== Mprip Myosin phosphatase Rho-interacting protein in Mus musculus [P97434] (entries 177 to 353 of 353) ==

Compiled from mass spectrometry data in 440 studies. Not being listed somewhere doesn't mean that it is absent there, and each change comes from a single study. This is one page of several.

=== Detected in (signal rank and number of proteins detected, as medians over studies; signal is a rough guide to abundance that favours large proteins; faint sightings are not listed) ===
  subcutaneous white adipose tissue  rank 4000 of 6100 (3 studies, 2600 to 4600)
  BV-2 cells  rank 4100 of 6100 (2 studies, 4000 to 4200)
  T cells  rank 4300 of 6800 (2 studies, 3600 to 5000)
  neuroblastoma tumor  rank 4800 of 8200 (2 studies, 4000 to 5500)
  LM3 cells  rank 4000 of 5800 (1 study)
  forearm bone  rank 4300 of 6400 (1 study)
  pluripotent stem cells  rank 4700 of 7000 (1 study)
  B cells  rank 4800 of 7200 (2 studies, 4700 to 4900)
  IMG microglial cells  rank 5100 of 7700 (2 studies)
  thymus  rank 5200 of 7900 (2 studies, 5200 to 5300)
  gonadal white adipocytes  rank 5200 of 7600 (1 study)

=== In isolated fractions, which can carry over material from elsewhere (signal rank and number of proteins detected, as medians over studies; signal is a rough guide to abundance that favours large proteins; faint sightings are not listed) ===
  cerebral cortex, synaptoneurosomes  rank 340 of 8600 (1 study)
  embryonic stem cells, nucleus  rank 240 of 3100 (1 study)
  gonadal white adipocytes, culture medium  rank 440 of 6900 (1 study)
  lung, nuclear extract  rank 550 of 7400 (1 study)
  lung, soluble fraction  rank 280 of 1900 (1 study)
  lung, integral membranes  rank 300 of 2200 (1 study)
  lung, insoluble fraction  rank 330 of 2000 (1 study)
  testis, 80S ribosomes  rank 360 of 1400 (1 study)
  iKras PDAC cells, RNA-bound proteins (OOPS interface)  rank 560 of 2200 (1 study)
  astrocytes, culture medium  rank 780 of 3400 (1 study)
  brain, membranes  rank 850 of 3900 (1 study)
  embryonic stem cells, mitotic chromosomes  rank 760 of 3100 (1 study)
  tail tendon, soluble fraction  rank 690 of 2600 (1 study)
  early differentiated embryonic stem cells, chromatin  rank 920 of 4200 (1 study)
  epiblast stem cells, chromatin  rank 940 of 4000 (1 study)
  spinal cord, insoluble fraction  rank 930 of 3800 (1 study)
  liver, extracellular matrix  rank 820 of 2800 (1 study)
  cerebellum, synaptic membranes  rank 870 of 3000 (1 study)
  C2C12 cells, cytoplasm  rank 1500 of 6900 (1 study)
  cerebral cortex, synaptosomes  rank 1500 of 6400 (2 studies, 940 to 2000)
  C2C12 cells, nucleus  rank 1400 of 5800 (1 study)
  hippocampus, synaptosomes  rank 1600 of 6400 (2 studies, 980 to 2100)
  kidney, nuclear extract  rank 1800 of 7200 (1 study)
  pluripotent stem cells, chromatin  rank 1700 of 5600 (1 study)
  striatum, synaptosomes  rank 2000 of 7800 (1 study)

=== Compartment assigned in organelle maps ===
  actin-binding proteins  cortical neurons, primary neurons
  plasma membrane (UniProt gives cytoplasm and cytoskeleton)  liver

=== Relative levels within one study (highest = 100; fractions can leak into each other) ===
  mesangial cells 100, podocytes 19, glomerular endothelial cells 14
  4-cell embryo 100, blastocyst 92, 8-cell embryo 87, late 1-cell embryo 78, down to MII oocytes 38
  cultured microglia 100, BV-2 cells 12, microglia 10
  cerebellum 100, cerebral cortex 56, hippocampus 48
  lung 100, kidney 31, stomach 23, spleen 21, down to heart 9
  dorsal root ganglion 100, sciatic nerve 95, paw skin 36, dorsal spinal cord 31
  cerebellum 100, frontal cortex 55, olfactory bulb 50, hippocampus 49, down to septum 44
  fractions of 4T1 cells: large extracellular vesicles 100, 2800 g pellet 84, blebbisomes 75, motile vesicles 40, down to small extracellular vesicles 17

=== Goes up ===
  smooth muscle Srf knockout vs Cre-negative control, in whole aorta of Srf-floxed mice treated with tamoxifen: 1.8x (n=6)
  high-fat diet vs normal chow diet, in interscapular brown adipose tissue of mice: 1.4x (n=4)
  Dot1l knockout vs wild type, in mouse CD8 T cells activated and expanded in culture for 8 days: 1.9x (n=4)
  DSS colitis day 80 vs healthy, in decellularized extracellular matrix of colon from mice: 2.2x (n=5)
  lysolecithin lesion at 7 dpi vs no injection, in corpus callosum of mice: 1.6x (n=4)
  24 h of epiblast-like cell induction vs untreated, in mouse embryonic stem cells (E14TG2a) differentiated towards epiblast-like cells: 1.5x (n=4)
  2iL to serum/LIF for 1 day vs 2iL, in mouse E14Tg2a embryonic stem cells: 1.8x (n=3)
  high-fat diet-induced obesity vs chow-fed control, in inguinal white adipose tissue of adult male C57BL/6J mice: 1.7x (n=5)
  unilateral ureteral obstruction vs sham operation, in kidney of adult mice: 13x (n=5)
  late 1-cell embryo vs MII oocyte, in mouse oocytes and preimplantation embryos: 1.8x (n=3)
  lean-mouse adipocyte EVs (SEC) vs vehicle, in SILAC heavy-labelled mouse MIN6 insulinoma cells: 1.7x (n=4)
  postnatal day 5 vs day 2, in oocytes isolated from mouse ovaries: 3.4x (n=6)
  postnatal day 15 vs day 10, in oocytes isolated from mouse ovaries: 1.9x (n=6)
  24 h 2D culture of primary hepatocytes vs whole liver, in primary hepatocytes isolated from liver of adult male C57BL/6NTac mice and 2D-cultured vs liver of adult male C57BL/6NTac mice: 2.9x (n=8)
  round spermatids vs late diplotene spermatocytes, in sorted male germ cells from mouse testis: 2.5x (n=3)
  smooth muscle-specific LRP1 knockout vs wild type, in superior mesenteric artery of 14-week-old mice: 2.2x (n=4)

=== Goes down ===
  anti-IgM + anti-CD40 + IL-4 (40 h) vs naive, in B cells purified from lymph nodes of adult C57BL/6 mice: 1.6x (n=3)
  FOXO inhibitor vs none, both under mTOR inhibitor for 5 days, in single pre-implantation mouse embryos: 1.7x (n=4)
  day 3 vs day 0 of reprogramming, wild-type, in mouse embryonic fibroblasts and early iPSC colonies during reprogramming with Yamanaka factors: 2.8x (n=3)
  day 3 vs day 0 of reprogramming, CYLD-deficient, in mouse embryonic fibroblasts and early iPSC colonies during reprogramming with Yamanaka factors: 3.6x (n=3)
  8 weeks high-fat diet vs 8 weeks regular chow, in epididymal visceral white adipose tissue of mice: quantified only in chow 8 wk (n=5)
  48 h vs 0 h, in mouse embryonic stem cell-derived gastruloids: 1.5x (n=3)
  72 h vs 0 h, in mouse embryonic stem cell-derived gastruloids: 1.5x (n=3)
  heterozygous Chchd10 mutant knock-in vs wild type, in heart tissue of mice: 3x (n=4)
  LPS (24 h) vs untreated, in wild type cells, in immortalized adult-derived mouse microglial (IMG) cells: 1.6x (n=3)
  LPS (24 h) vs untreated, in Kdm5b knockout cells, in immortalized adult-derived mouse microglial (IMG) cells: 1.5x (n=3)
  hepatocyte-specific Atg7 knockout vs control, in cytoplasmic fraction of livers from 3-month-old C57BL/6 mice: 5.7x
  bleomycin vs saline, in Vcan heterozygous mice, in lung tissue of mice: 1.6x (n=3)
  Neisseria OMVs (50 µg/mL, 24 h) vs PBS, in mouse macrophages in culture: 1.5x (n=3)
  IgE and IL-33 vs untreated, in cultured primary mouse mast cells: 1.5x (n=4)
  IgE, IL-4 and IL-33 vs untreated, in cultured primary mouse mast cells: 1.8x (n=4)
  day 21 vs day 7 of osteogenic differentiation, in matrix vesicles isolated from extracellular matrix of MC3T3-E1 mouse osteoblast cultures: 1.7x (n=3)
  osmotic stress (sucrose 450 mosm/L, 24 h) vs control medium, both Bpgm knockdown, in mouse embryonic fibroblast (MEF) cells: 1.5x (n=5)
  4F mini-oocytes (day 21) vs in vivo fully grown oocytes, in oocyte-like cells (mini-oocytes) induced in culture from mouse embryonic stem cells vs fully grown oocytes collected from ovaries of mice: 4.7x (n=3)
  8F mini-oocytes (day 21) vs in vivo fully grown oocytes, in oocyte-like cells (mini-oocytes) induced in culture from mouse embryonic stem cells vs fully grown oocytes collected from ovaries of mice: 2.9x (n=3)
  Mfn2 knockout vs control, at 8 weeks, in YFP-high sorted Purkinje neurons of mice: 3.5x (n=3)
  IFN-γ activation vs resting, in phagosomes isolated from RAW264.7 mouse macrophages: 4.2x (n=3)
  imiquimod with vehicle gel vs vehicle gel only, in back skin of adult mice: 1.7x (n=6)
  human aromatase overexpression (AROM+) vs wild type, in testis of 11-month-old male mice: 1.7x (n=3)
  Mov10l1 conditional knockout vs littermate control, in testes of adult mice: 4.2x (n=5)
  NHWD870 (4 mg/kg, 3 weeks) vs untreated, in testis of six-week-old male C57 mice: 1.4x (n=3)

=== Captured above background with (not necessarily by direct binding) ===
  PKA phospho-substrate antibody pull-down vs IgG control, in anti-PKA phospho-substrate (RRXS/T) pull-downs from wild-type mouse brain: quantified only in PKA substrate IP (n=4)
  anti-MYT1L pull-down vs IgG control, in wild-type mice, in immunoprecipitates from brain hemispheres of newborn (P0) mice: quantified only in WT MYT1L IP (n=3)
  anti-MYT1L pull-down vs IgG control, in heterozygous Myt1l mutant mice, in immunoprecipitates from brain hemispheres of newborn (P0) mice: quantified only in HET MYT1L IP (n=3)
  anti-MYT1L pull-down vs IgG control, in homozygous Myt1l mutant mice, in immunoprecipitates from brain hemispheres of newborn (P0) mice: quantified only in HOM MYT1L IP (n=3)
  GFP-Eps8 pull-down vs GFP alone, both untreated, in anti-GFP pull-downs from mouse CAD cells: quantified only in Eps8 untreated (n=5)
  GFP-Eps8 pull-down vs GFP alone, both treated with 50 µM CK-666 for 1 h, in anti-GFP pull-downs from mouse CAD cells: quantified only in Eps8 CK-666 (n=5)
  anti-GR pull-down vs IgG pull-down, in wild-type cells, in anti-GR ChIP pull-downs from mouse embryonic fibroblasts: 29x (n=3)
  GR ChIP vs IgG ChIP, low-fat diet, in anti-GR chromatin pull-downs from liver of mice on a low-fat diet vs anti-IgG chromatin pull-downs from liver of mice on a low-fat diet: quantified only in LF GR (n=3)
  GR ChIP vs IgG ChIP, high-fat diet, in anti-GR chromatin pull-downs from liver of mice on a high-fat diet vs anti-IgG chromatin pull-downs from liver of mice on a high-fat diet: quantified only in HF GR (n=3)
  BMAL1 pull-down vs IgG control, ZT4, in chromatin immunoprecipitates from formaldehyde-crosslinked lung of C57BL/6N mice: 2.4x (n=3)
  R3 peptide pull-down vs A3 control peptide pull-down, in pull-downs with biotinylated peptides from sciatic nerve axoplasm of mice: quantified only in R3 peptide (n=3)

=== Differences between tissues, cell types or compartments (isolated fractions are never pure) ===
  MoVes vs large EVs, in extracellular vesicles from mouse 4T1 breast cancer cells: 2.9x lower (n=3)
  isolated brain endothelial cells vs full brain tissue, in Mus musculus: 4.1x higher (n=4)
  cerebellum vs hippocampus, males, in Mus musculus synaptic membranes: 2.3x higher (n=4)
  cerebellum vs frontal cortex, in Mus musculus: 1.8x higher (n=8)
  GFP-positive interneurons vs GFP-negative cells, both sham, in Mus musculus: 3.4x lower (n=6)
  distal vs proximal colon epithelium, in Mus musculus: 2.5x lower (n=4)
  dorsal spinal cord vs dorsal root ganglia, in Mus musculus: 3.2x lower (n=6)
  kidney vs liver, ZT7, in Mus musculus nuclear extract: 1.9x higher (n=3)
  lung vs kidney, in Mus musculus: quantified only in lung (n=3)
  lung vs liver, ZT7, in Mus musculus nuclear extract: 4.7x higher (n=3)
  lung vs liver, ZT10, in Mus musculus nuclear extract: 11x higher (n=3)
  mesangial cells vs endothelial cells, in Mus musculus: 6.1x higher (n=5)
  nucleus vs cytosol, in mouse neural stem cells: 1.7x higher (n=4)

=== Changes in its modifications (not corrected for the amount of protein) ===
  S1015 phosphorylation (P97434): etoposide (0.5 µM, 4 h) vs untreated, in mouse embryonic stem cells grown in SILAC medium: 1.5x higher (n=2)
  S1015 phosphorylation (P97434): BVD-523 vs no inhibitor, wild-type Erk1, day 3, in mouse NIH3T3 cell clones stably expressing human Erk1: 4.8x lower (n=3)
  S1015 phosphorylation (P97434): BVD-523 vs no inhibitor, Erk1 R84S, day 3, in mouse NIH3T3 cell clones stably expressing human Erk1: 4x lower (n=3)
  S1015 phosphorylation (P97434): full-length Fgfr2 overexpression vs GFP, in mouse NMuMG mammary epithelial cells stably expressing the indicated construct: 1.6x higher (n=4)
  S219 phosphorylation (P97434): 450 mOsm/l medium vs 350 mOsm/l control, both at 37 °C, in quiescent primary lung fibroblasts from mice, grown to confluence in culture: 1.4x higher (n=2)
  S219 phosphorylation (P97434): p38a deletion (4-hydroxytamoxifen) vs ethanol vehicle, in mouse mammary tumour cells with a conditional p38a (Mapk14) allele, SILAC-labelled cultures, phosphopeptide-enriched: 1.5x higher (n=7)
  S221 phosphorylation (P97434): 450 mOsm/l medium vs 350 mOsm/l control, both at 37 °C, in quiescent primary lung fibroblasts from mice, grown to confluence in culture: 1.4x higher (n=2)
  S221 phosphorylation (P97434): 32 °C vs 37 °C, both in 350 mOsm/l medium, in quiescent primary lung fibroblasts from mice, grown to confluence in culture: 1.5x higher (n=2)
  S225 phosphorylation (P97434): JAK2 V617F vs wild-type JAK2, both untreated, in mouse Ba/F3 pro-B cells expressing JAK2: 1.9x higher (n=4)
  S225 phosphorylation (P97434): 72 h of epiblast-like cell induction vs untreated, in mouse embryonic stem cells (E14TG2a) differentiated towards epiblast-like cells: 3.2x higher (n=4)
  S225 phosphorylation (P97434): 450 mOsm/l medium vs 350 mOsm/l control, both at 37 °C, in quiescent primary lung fibroblasts from mice, grown to confluence in culture: 1.4x higher (n=2)
  S225 phosphorylation (P97434): 32 °C vs 37 °C, both in 350 mOsm/l medium, in quiescent primary lung fibroblasts from mice, grown to confluence in culture: 1.6x higher (n=2)
  S227 phosphorylation (P97434): p38a deletion (4-hydroxytamoxifen) vs ethanol vehicle, in mouse mammary tumour cells with a conditional p38a (Mapk14) allele, SILAC-labelled cultures, phosphopeptide-enriched: 1.5x higher (n=7)
  S252 phosphorylation (P97434): 32 °C vs 37 °C, both in 350 mOsm/l medium, in quiescent primary lung fibroblasts from mice, grown to confluence in culture: 1.4x lower (n=2)
  S289 phosphorylation (P97434): HBSS starvation (1 h) vs fed DMEM, in ULK1-re-expressing cells, in ULK1/ULK2 double knockout mouse embryonic fibroblasts: 1.9x lower (n=5)
  S289 phosphorylation (P97434): 1 h of epiblast-like cell induction vs untreated, in mouse embryonic stem cells (E14TG2a) differentiated towards epiblast-like cells: 3.5x higher (n=4)
  S289 phosphorylation (P97434): 72 h of epiblast-like cell induction vs untreated, in mouse embryonic stem cells (E14TG2a) differentiated towards epiblast-like cells: 3.3x higher (n=4)
  S289 phosphorylation (P97434): BVD-523 vs no inhibitor, Erk1 R84S, day 3, in mouse NIH3T3 cell clones stably expressing human Erk1: 1.9x lower (n=3)
  S292 phosphorylation (P97434): dexamethasone vs untreated, both unstimulated, in mouse 3T3-L1 adipocytes differentiated in culture: 1.6x lower (n=4)
  S364 phosphorylation (P97434): TrkC D240A;D242A knock-in vs wild type, in cortex of 4-6 week-old mice: 1.4x higher (n=4)
  S364 phosphorylation (P97434): long-acting glucagon analogue vs vehicle, chow diet, in liver of mice: 2.8x lower (n=4)
  S364 phosphorylation (P97434): BVD-523 vs no inhibitor, Erk1 R84S, day 3, in mouse NIH3T3 cell clones stably expressing human Erk1: 2.6x lower (n=3)
  S376 phosphorylation (P97434): 450 mOsm/l medium vs 350 mOsm/l control, both at 37 °C, in quiescent primary lung fibroblasts from mice, grown to confluence in culture: 1.4x higher (n=2)
  S485 phosphorylation (P97434): HBSS starvation (1 h) vs fed DMEM, in ULK1-re-expressing cells, in ULK1/ULK2 double knockout mouse embryonic fibroblasts: 1.9x higher (n=5)
  S485 phosphorylation (P97434): wild-type ULK1 vs kinase-dead ULK1, in mouse embryonic fibroblast lysate immobilized on beads, on-bead in vitro kinase assay: 5.7x lower (n=3)
  S485 phosphorylation (P97434): 450 mOsm/l medium vs 350 mOsm/l control, both at 37 °C, in quiescent primary lung fibroblasts from mice, grown to confluence in culture: 1.5x higher (n=2)
  S485 phosphorylation (P97434): BVD-523 vs no inhibitor, Erk1 R84S, day 3, in mouse NIH3T3 cell clones stably expressing human Erk1: 2.3x lower (n=3)
  S492 phosphorylation (P97434): human ULK1 re-expression vs vector control, both starved in HBSS, in ULK1/ULK2 double knockout mouse embryonic fibroblasts: 1.9x higher (n=5)
  S502 phosphorylation (P97434): 32 °C vs 37 °C, both in 350 mOsm/l medium, in quiescent primary lung fibroblasts from mice, grown to confluence in culture: 2x lower (n=2)
  S617 phosphorylation (P97434): insulin (100 nM, 10 min) vs no insulin, in control cells, in mouse 3T3-L1 adipocytes differentiated in culture: 2.2x higher (n=6)
  S617 phosphorylation (P97434): insulin (100 nM, 10 min) vs no insulin, in dexamethasone-treated cells, in mouse 3T3-L1 adipocytes differentiated in culture: 2.2x higher (n=4)
  S617 phosphorylation (P97434): insulin (100 nM, 10 min) vs no insulin, in MPQ-treated cells, in mouse 3T3-L1 adipocytes differentiated in culture: 2.9x higher (n=4)
  S617 phosphorylation (P97434): insulin (100 nM, 10 min) vs no insulin, in antimycin A-treated cells, in mouse 3T3-L1 adipocytes differentiated in culture: 2.1x higher (n=4); this study has 2 more such comparisons
  S617 phosphorylation (P97434): 4OHT induction of cRAF-ErT2 (2 h) vs non-induced, both with DMSO, in Erk1-knockout, Erk2-null mouse embryonic stem cells expressing analogue-sensitive Erk2 Q103A and inducible cRAF-ErT2: 4.1x higher (n=3)
  S617 phosphorylation (P97434): 1-NM-PP1 vs DMSO pretreatment, both with 4OHT induction, in Erk1-knockout, Erk2-null mouse embryonic stem cells expressing analogue-sensitive Erk2 Q103A and inducible cRAF-ErT2: 3x lower (n=3)
  S617 phosphorylation (P97434): BVD-523 vs no inhibitor, wild-type Erk1, day 3, in mouse NIH3T3 cell clones stably expressing human Erk1: 7.4x lower (n=3)
  S617 phosphorylation (P97434): BVD-523 vs no inhibitor, Erk1 R84S, day 3, in mouse NIH3T3 cell clones stably expressing human Erk1: 4.7x lower (n=3)
  S661 phosphorylation (P97434): human ULK1 re-expression vs vector control, both starved in HBSS, in ULK1/ULK2 double knockout mouse embryonic fibroblasts: 10x higher (n=5)
  S670 phosphorylation (P97434): HBSS starvation (1 h) vs fed DMEM, in ULK1-re-expressing cells, in ULK1/ULK2 double knockout mouse embryonic fibroblasts: 1.5x lower (n=5)
  S670 phosphorylation (P97434): Fgfr2 lacking exon 18 vs full-length Fgfr2, in mouse NMuMG mammary epithelial cells stably expressing the indicated construct: quantified only in Fgfr2-FL (n=4)
  S976 phosphorylation (P97434): chronic insulin vs untreated, both insulin-stimulated, in mouse 3T3-L1 adipocytes differentiated in culture: 1.6x higher (n=4)
  S976 phosphorylation (P97434): p38a deletion (4-hydroxytamoxifen) vs ethanol vehicle, in mouse mammary tumour cells with a conditional p38a (Mapk14) allele, SILAC-labelled cultures, phosphopeptide-enriched: 3.4x higher (n=7)
  S976 phosphorylation (P97434): Fgfr2 lacking exon 18 vs full-length Fgfr2, in mouse NMuMG mammary epithelial cells stably expressing the indicated construct: 1.6x lower (n=4)
  S976 phosphorylation (P97434): Fgfr2 lacking exon 18 fused to Bicc1 vs full-length Fgfr2 fused to Bicc1, in mouse NMuMG mammary epithelial cells stably expressing the indicated construct: 1.7x lower (n=3)
  S992 phosphorylation (P97434): BCNU and auranofin (2 h) vs untreated, both without insulin, in 3T3-L1 adipocytes differentiated in culture from fibroblasts: 2.1x lower (n=4)
  S992 phosphorylation (P97434): BCNU and auranofin (2 h) vs untreated, both stimulated with insulin, in 3T3-L1 adipocytes differentiated in culture from fibroblasts: 1.7x lower (n=4)
  S992 phosphorylation (P97434): long-acting glucagon analogue vs vehicle, wild type on high-fat diet, in liver of mice: 2x lower (n=4)
  S992 phosphorylation (P97434): 450 mOsm/l medium vs 350 mOsm/l control, both at 37 °C, in quiescent primary lung fibroblasts from mice, grown to confluence in culture: 1.4x higher (n=2)
  S992 phosphorylation (P97434): day 3 vs day 1 after plating, Erk1 R84H, in mouse NIH3T3 cell clones stably expressing human Erk1: 2.1x lower (n=3)
  S992 phosphorylation (P97434): BVD-523 vs no inhibitor, wild-type Erk1, day 3, in mouse NIH3T3 cell clones stably expressing human Erk1: 3.1x lower (n=3)
  S992 phosphorylation (P97434): BVD-523 vs no inhibitor, Erk1 R84S, day 3, in mouse NIH3T3 cell clones stably expressing human Erk1: 2.4x lower (n=3)
  S992 phosphorylation (P97434): Fgfr2 lacking exon 18 fused to Bicc1 vs full-length Fgfr2 fused to Bicc1, in mouse NMuMG mammary epithelial cells stably expressing the indicated construct: 1.7x lower (n=3)
  T295 phosphorylation (P97434): insulin (100 nM, 10 min) vs no insulin, in control cells, in mouse 3T3-L1 adipocytes differentiated in culture: quantified only in control insulin (n=6)
  T295 phosphorylation (P97434): HBSS starvation (1 h) vs fed DMEM, in ULK1-re-expressing cells, in ULK1/ULK2 double knockout mouse embryonic fibroblasts: 1.5x lower (n=5)
  T382 phosphorylation (P97434): 450 mOsm/l medium vs 350 mOsm/l control, both at 37 °C, in quiescent primary lung fibroblasts from mice, grown to confluence in culture: 1.3x higher (n=2)
  T382 phosphorylation (P97434): 32 °C vs 37 °C, both in 350 mOsm/l medium, in quiescent primary lung fibroblasts from mice, grown to confluence in culture: 1.4x higher (n=2)
  T540 phosphorylation (P97434): etoposide (0.5 µM, 4 h) vs untreated, in mouse embryonic stem cells grown in SILAC medium: 2.1x higher (n=2)
  T540 phosphorylation (P97434): Fgfr2 lacking exon 18 fused to Bicc1 vs full-length Fgfr2 fused to Bicc1, in mouse NMuMG mammary epithelial cells stably expressing the indicated construct: 1.6x lower (n=3)
  T623 phosphorylation (P97434): HBSS starvation (1 h) vs fed DMEM, in ULK1-re-expressing cells, in ULK1/ULK2 double knockout mouse embryonic fibroblasts: 2.6x lower (n=5)
  T623 phosphorylation (P97434): 4OHT induction of cRAF-ErT2 (2 h) vs non-induced, both with DMSO, in Erk1-knockout, Erk2-null mouse embryonic stem cells expressing analogue-sensitive Erk2 Q103A and inducible cRAF-ErT2: 4.8x higher (n=3)
  T623 phosphorylation (P97434): 1-NM-PP1 vs DMSO pretreatment, both with 4OHT induction, in Erk1-knockout, Erk2-null mouse embryonic stem cells expressing analogue-sensitive Erk2 Q103A and inducible cRAF-ErT2: 3.5x lower (n=3)
  T623 phosphorylation (P97434): 450 mOsm/l medium vs 350 mOsm/l control, both at 37 °C, in quiescent primary lung fibroblasts from mice, grown to confluence in culture: 1.3x lower (n=2)
  T645 phosphorylation (P97434): TrkC D240A;D242A knock-in vs wild type, in cortex of 4-6 week-old mice: 1.4x higher (n=4)
  Y268 phosphotyrosine (P97434): Fgfr2 lacking exon 18 vs full-length Fgfr2, in mouse NMuMG mammary epithelial cells stably expressing the indicated construct: 1.9x higher (n=3)
  Y717 phosphotyrosine (P97434): Fgfr2 lacking exon 18 vs full-length Fgfr2, in mouse NMuMG mammary epithelial cells stably expressing the indicated construct: 2.8x higher (n=3)
  Y944 phosphotyrosine (P97434): Fgfr2 lacking exon 18 vs full-length Fgfr2, in mouse NMuMG mammary epithelial cells stably expressing the indicated construct: 3.5x higher (n=3)